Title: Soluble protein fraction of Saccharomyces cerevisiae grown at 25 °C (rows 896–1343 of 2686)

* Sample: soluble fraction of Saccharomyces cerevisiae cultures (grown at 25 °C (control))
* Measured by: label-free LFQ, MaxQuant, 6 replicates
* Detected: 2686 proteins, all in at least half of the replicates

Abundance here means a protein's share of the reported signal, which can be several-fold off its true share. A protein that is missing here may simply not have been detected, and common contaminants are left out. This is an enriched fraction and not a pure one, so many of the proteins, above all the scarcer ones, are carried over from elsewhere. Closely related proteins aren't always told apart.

RPB5: 63 ppm; PIF1: 63 ppm; BNA3: 63 ppm; RPL32: 63 ppm; RPN9: 62 ppm; ARP8: 62 ppm; NOP12: 62 ppm; VIP1: 61 ppm; MET1: 61 ppm; NTH1: 61 ppm; SRP14: 61 ppm; SDS22: 61 ppm; RTT10: 61 ppm; ALD3: 60 ppm; YGL242C: 60 ppm; TMA108: 60 ppm; ARP9: 60 ppm; YLR118C: 59 ppm; REP2: 59 ppm; EFM1: 59 ppm; RPA49: 59 ppm; YLR257W: 59 ppm; SFB3: 59 ppm; PRB1: 59 ppm; MEX67: 59 ppm; MHT1: 59 ppm; RRP1: 59 ppm; ENP2: 58 ppm; PRM15: 58 ppm; UBP14: 58 ppm.
CIC1: 58 ppm; DUS3: 58 ppm; GCY1: 58 ppm; GCN2: 58 ppm, seen in 5 of 6; MSN5: 58 ppm; YLR413W: 58 ppm; THO1: 58 ppm; PAT1: 58 ppm; RPS0B: 57 ppm; HEM12: 57 ppm; OSH7: 57 ppm; ISW1: 57 ppm; LHS1: 57 ppm; SDA1: 57 ppm; PCS60: 57 ppm; TRL1: 57 ppm; EBP2: 57 ppm; NOG2: 57 ppm; ELP3: 57 ppm; BNA5: 56 ppm; RQC2: 56 ppm; EMW1: 56 ppm; DOA1: 55 ppm; GRX3: 55 ppm; END3: 55 ppm; GCD1: 55 ppm; UFD2: 55 ppm; NFS1: 55 ppm; ESF1: 55 ppm; MAS1: 55 ppm.
NFU1: 54 ppm; UBA2: 54 ppm; BLM10: 54 ppm; CAB2: 54 ppm; ZTA1: 54 ppm; TRM3: 54 ppm; GLC8: 54 ppm; DLD2: 53 ppm; LEO1: 53 ppm; SYP1: 53 ppm; RTC3: 53 ppm; ECM29: 53 ppm; RPN3: 53 ppm; DNM1: 53 ppm; CSL4: 52 ppm; DHH1: 52 ppm; ALD2: 52 ppm; HBS1: 52 ppm; NPY1: 52 ppm; SRP54: 52 ppm; MGR3: 52 ppm; SEC4: 52 ppm; HHO1: 52 ppm; YBL055C: 52 ppm; RPO31: 51 ppm; AFG2: 51 ppm; BNI5: 51 ppm; RRP42: 51 ppm; BPL1: 51 ppm; ATP14: 51 ppm.
YMR074C: 51 ppm; ACL4: 50 ppm; MET5: 50 ppm; YIR035C: 50 ppm; DST1: 50 ppm; ISN1: 50 ppm; NAN1: 50 ppm; YUH1: 49 ppm; LSB5: 49 ppm; APN1: 49 ppm; PAP1: 49 ppm; UTP9: 49 ppm; YVH1: 49 ppm; RET3: 49 ppm; CMR1: 48 ppm; RPN5: 48 ppm; SRP72: 48 ppm; ROT2: 48 ppm; RTN1: 48 ppm; OSH6: 48 ppm; AHA1: 48 ppm; TRM7: 48 ppm; SUR2: 48 ppm; SHS1: 48 ppm; RPL6A: 48 ppm; KAP104: 48 ppm; RTG2: 47 ppm; RTT106: 47 ppm; DSC3: 47 ppm, seen in 4 of 6; RDL2: 47 ppm.
NOP6: 47 ppm; MGM101: 47 ppm; GCV1: 47 ppm; RPA34: 47 ppm; DRS1: 47 ppm; PEX19: 47 ppm; BDH1: 46 ppm; MSS116: 46 ppm; YTA12: 46 ppm, seen in 5 of 6; RRP9: 46 ppm; NHP6A: 46 ppm, seen in 4 of 6; GAS3: 46 ppm; YNR034W-A: 46 ppm, seen in 5 of 6; RRP6: 46 ppm; MPC1: 45 ppm, seen in 3 of 6; ALO1: 45 ppm; LSM6: 45 ppm; RIO2: 45 ppm; YPT52: 45 ppm; GSY1: 45 ppm; TOH1: 45 ppm; TRM11: 45 ppm; HOT1: 45 ppm, seen in 3 of 6; SCS2: 45 ppm; SPA2: 45 ppm; PPZ1: 44 ppm; ECM15: 44 ppm; UTP13: 44 ppm; YGR042W: 44 ppm, seen in 3 of 6; SKP1: 44 ppm.
CWP1: 44 ppm; NMA1: 44 ppm; RPC82: 44 ppm; GIM5: 44 ppm; UME1: 44 ppm; YBR137W: 44 ppm; NRD1: 44 ppm; EAP1: 43 ppm; NPL4: 43 ppm; RKM1: 43 ppm; RRP14: 43 ppm; PBY1: 43 ppm; SLT2: 43 ppm; VPS4: 43 ppm; YCR090C: 43 ppm; SMI1: 43 ppm; PDX1: 43 ppm; GOR1: 43 ppm; YLR126C: 43 ppm; MRD1: 43 ppm; YGL159W: 42 ppm; COQ5: 42 ppm; UTP15: 42 ppm; BMH2: 42 ppm; SRP21: 42 ppm; YGR266W: 42 ppm; YNL035C: 42 ppm; FAA2: 42 ppm, seen in 5 of 6; ARP7: 42 ppm; PBA1: 41 ppm.
RPC53: 41 ppm; DCS2: 41 ppm; TRM10: 41 ppm; SEC65: 41 ppm; APA2: 41 ppm; RRP15: 41 ppm; MXR1: 41 ppm; CDC11: 40 ppm; PUP1: 40 ppm; UTP4: 40 ppm; NUP60: 40 ppm; CCA1: 40 ppm; SSP120: 40 ppm; MRN1: 40 ppm; EFM4: 40 ppm; ARG7: 40 ppm; GNA1: 40 ppm; PUF6: 40 ppm; MDG1: 40 ppm; THI80: 40 ppm; UTP14: 40 ppm; YBR056W: 40 ppm; PUF4: 39 ppm; POL5: 39 ppm; LYS20: 39 ppm; ENT1: 39 ppm; NET1: 39 ppm; RFA3: 39 ppm; NMD5: 39 ppm; COX6: 39 ppm.
DBP9: 39 ppm; UGA2: 38 ppm; SIL1: 38 ppm; CKB1: 38 ppm; SCD6: 38 ppm; HAT2: 38 ppm; MAK21: 38 ppm; LSM5: 38 ppm; TRM44: 38 ppm; OSM1: 38 ppm; ARP5: 38 ppm; YPR172W: 38 ppm; CDC12: 37 ppm; SPE4: 37 ppm; DJP1: 37 ppm; NUP1: 37 ppm; PPN1: 37 ppm; BRX1: 37 ppm; YOR131C: 37 ppm; BUD23: 37 ppm; YLR419W: 37 ppm; NAB2: 37 ppm; NAS6: 36 ppm; YJL218W: 36 ppm; RPO26: 36 ppm; SCW10: 36 ppm; LYS1: 36 ppm; VPH1: 36 ppm; YPD1: 36 ppm; DSD1: 36 ppm.
RIX7: 36 ppm; URE2: 36 ppm; TAN1: 36 ppm; MET12: 35 ppm; CMK2: 35 ppm; GAS5: 35 ppm; ANB1: 35 ppm; BUD14: 35 ppm; GDH2: 35 ppm; AIM6: 35 ppm; YRA2: 35 ppm; RAI1: 35 ppm; LCP5: 35 ppm; DAP1: 35 ppm; TMA16: 35 ppm; KTR1: 35 ppm; NAT5: 35 ppm; KTI12: 34 ppm; KRE2: 34 ppm; MAS2: 34 ppm; YPR148C: 34 ppm; DCP2: 34 ppm; ARP4: 34 ppm; NNR1: 34 ppm; NOP15: 34 ppm; CAF16: 34 ppm; IRC24: 34 ppm; FDC1: 34 ppm; RSC6: 34 ppm; ARD1: 34 ppm.
VHR2: 34 ppm, seen in 5 of 6; SKI2: 34 ppm; YPI1: 34 ppm; CDC73: 34 ppm; IAH1: 34 ppm; INM1: 34 ppm; STB3: 34 ppm; GEA2: 34 ppm; UBP15: 33 ppm; MCX1: 33 ppm; YGK1: 33 ppm; YKR070W: 33 ppm; AOS1: 33 ppm; YER152C: 33 ppm; RPN13: 33 ppm; TRM8: 33 ppm; RIO1: 33 ppm; PAF1: 33 ppm; SVL3: 33 ppm; PST1: 33 ppm; GIR2: 33 ppm; SIN3: 33 ppm; GBP2: 33 ppm; RAD51: 33 ppm; PSP2: 33 ppm; OTU1: 32 ppm; DOS2: 32 ppm; RPL22B: 32 ppm; ULA1: 32 ppm; MKT1: 32 ppm.
RPA43: 32 ppm; DET1: 32 ppm; SAP185: 32 ppm, seen in 5 of 6; PTK2: 32 ppm; TAF14: 32 ppm; URA8: 32 ppm; UTP25: 32 ppm; CPA1: 32 ppm; USO1: 32 ppm; RAS2: 32 ppm; PIN3: 31 ppm, seen in 4 of 6; SWA2: 31 ppm; SSA4: 31 ppm; CHK1: 31 ppm, seen in 5 of 6; PYC1: 31 ppm; SCH9: 31 ppm; EHD3: 31 ppm; LAG1: 31 ppm, seen in 3 of 6; ZNG1: 31 ppm; YGR111W: 31 ppm; VTC4: 31 ppm, seen in 5 of 6; HAS1: 31 ppm; TOP2: 31 ppm; RSA3: 31 ppm; BDF1: 31 ppm; UBP12: 31 ppm; PAL1: 30 ppm; CFT2: 30 ppm; VRP1: 30 ppm; BUG1: 30 ppm.
RPN7: 30 ppm; CIA1: 30 ppm; DBP6: 30 ppm; ENP1: 30 ppm; TAF8: 30 ppm; ESC1: 30 ppm; SUC2: 30 ppm; CTR9: 30 ppm; NPC2: 30 ppm; KAP122: 30 ppm; YML131W: 30 ppm; PTC1: 30 ppm; RCN2: 29 ppm; STE20: 29 ppm; RHO1: 29 ppm; TRS130: 29 ppm; RPA14: 29 ppm; SUB1: 29 ppm; NAM7: 29 ppm; NBA1: 29 ppm; GCG1: 29 ppm; APL6: 29 ppm; CHD1: 29 ppm; BEM2: 29 ppm; PTC5: 29 ppm; HIS5: 29 ppm; SEH1: 29 ppm; MDY2: 29 ppm; CEG1: 29 ppm; TRP4: 29 ppm.
PDC5: 29 ppm; IXR1: 29 ppm; CKI1: 28 ppm; POL12: 28 ppm; MTR10: 28 ppm; YMR130W: 28 ppm; NBP2: 28 ppm; SYH1: 28 ppm; TRM9: 28 ppm; PYK2: 28 ppm; TIF4632: 28 ppm; ADD66: 28 ppm; BNA1: 28 ppm, seen in 5 of 6; NSA1: 28 ppm; VPS29: 28 ppm; RPB9: 28 ppm, seen in 5 of 6; RSC4: 28 ppm; NIP7: 27 ppm; PRS2: 27 ppm; FRA1: 27 ppm; RPS25A/RPS25B: 27 ppm; PTC7: 27 ppm; VPS21: 27 ppm; NUP100: 27 ppm; DDI1: 27 ppm; NUT1: 27 ppm; PRS4: 27 ppm; PAC10: 27 ppm; CIT2: 27 ppm; PTI1: 27 ppm.
XPT1: 27 ppm; NOT3: 26 ppm; PHO81: 26 ppm, seen in 4 of 6; PRP19: 26 ppm; MAK16: 26 ppm; ECM1: 26 ppm; RUP1: 26 ppm; MOT1: 26 ppm; HRR25: 26 ppm; YBR085C-A: 26 ppm; TRR2: 26 ppm; GCS1: 26 ppm; KEL1: 26 ppm; NOP13: 26 ppm; UFD1: 26 ppm; MCM6: 26 ppm; UTP5: 26 ppm; CTF4: 26 ppm; MYO4: 26 ppm; IOC2: 26 ppm; YDR391C: 25 ppm; RPC37: 25 ppm; LSB3: 25 ppm; PHO8: 25 ppm, seen in 4 of 6; YLR460C: 25 ppm; SIT4: 25 ppm; PBI2: 25 ppm; GET4: 25 ppm; DBP10: 25 ppm; IMH1: 25 ppm.
ATP11: 25 ppm; YRB2: 25 ppm; DDP1: 25 ppm; KRE9: 25 ppm, seen in 5 of 6; CNS1: 25 ppm; TFC7: 25 ppm; UTP18: 25 ppm; UTP8: 25 ppm; NOP53: 25 ppm; RTS1: 25 ppm; UBP10: 24 ppm; LTP1: 24 ppm, seen in 5 of 6; CSR1: 24 ppm; NUP57: 24 ppm, seen in 5 of 6; BNA6: 24 ppm; KCS1: 24 ppm; PLP2: 24 ppm; SOK2: 24 ppm; RBL2: 24 ppm; TRM732: 24 ppm; SSH1: 24 ppm, seen in 3 of 6; YFH7: 24 ppm, seen in 5 of 6; MCM7: 24 ppm; YGR017W: 24 ppm; ESS1: 24 ppm; YJR142W: 24 ppm; SFH5: 24 ppm; ERG1: 24 ppm.